## NDUFS4 (NADH dehydrogenase [ubiquinone] iron-sulfur protein 4, mitochondrial), Bos taurus

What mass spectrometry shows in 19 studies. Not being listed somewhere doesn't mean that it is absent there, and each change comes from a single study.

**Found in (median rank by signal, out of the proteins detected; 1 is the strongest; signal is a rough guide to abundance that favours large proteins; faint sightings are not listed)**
- testis: rank 660 of 4400 (1 study)
- sperm: rank 510 of 1700 (3 studies, 380 to 680)
- skeletal muscle: rank 390 of 940 (1 study)
- cerebral cortex: rank 540 of 1200 (1 study)
- 8-12 cell embryo: rank 680 of 1600 (1 study)
- kidney: rank 1300 of 5200 (1 study)
- embryo: rank 980 of 1700 (1 study)
- 4-6 cell embryo: rank 960 of 1600 (1 study)
- blastocyst: rank 1100 of 2200 (2 studies, 870 to 1400)
- arcuate nucleus: rank 1600 of 4300 (1 study)
- soft palate epithelial cells (Bos taurus with Foot-and-mouth disease virus): rank 1300 of 2400 (1 study)
- rumen epithelium: rank 1800 of 3000 (1 study)
- myoblasts: rank 2300 of 4800 (1 study)
- MDBK cells (Bos taurus with Caprine alphaherpesvirus 1): rank 1900 of 3100 (1 study)
- MDBK cells: rank 1900 of 3100 (1 study)
- anterior pituitary: rank 2300 of 3800 (1 study)

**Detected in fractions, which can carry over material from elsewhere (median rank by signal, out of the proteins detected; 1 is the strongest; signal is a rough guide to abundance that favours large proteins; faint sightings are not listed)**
- heart, mitochondria: rank 63 of 3500 (1 study)
- rod outer segments, membranes: rank 460 of 2900 (1 study)

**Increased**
- estrous cycle day 8-12 vs day 5-7, in corpus luteum of German Fleckvieh dairy cows: 2.4x (n=8)
- conventional differentiation medium vs undifferentiated myoblasts in myoblast medium, in primary bovine myoblast lines derived from skeletal muscle and expanded in culture: 1.6x (n=2)

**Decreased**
- pregnancy month >7 vs month 1-2, in corpus luteum of German Fleckvieh dairy cows: 3x (n=8)